== ROHU_009339 (Lamin-B1) in Labeo rohita ==

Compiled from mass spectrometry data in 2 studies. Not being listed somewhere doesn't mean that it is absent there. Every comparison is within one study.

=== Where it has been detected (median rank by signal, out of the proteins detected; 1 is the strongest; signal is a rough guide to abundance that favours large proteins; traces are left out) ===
• intestine	#130 of 2000 (1 study)
• kidney	#91 of 820 (1 study)
• kidney (Labeo rohita with Edwardsiella tarda)	#220 of 660 (1 study)